sept7b – Septin in Danio rerio [F8W5J3]

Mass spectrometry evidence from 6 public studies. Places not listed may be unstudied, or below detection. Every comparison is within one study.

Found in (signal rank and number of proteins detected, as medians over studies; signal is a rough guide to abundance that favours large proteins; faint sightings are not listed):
  ventricle | #620 of 5000 (1 study)
  atrium | #640 of 5300 (1 study)
  liver | #770 of 5200 (1 study)
  embryo | #1400 of 7700 (1 study)
  larva | #2100 of 6000 (1 study)
  eye | #1900 of 2700 (1 study)
  larval trunk | #3000 of 5700 (1 study)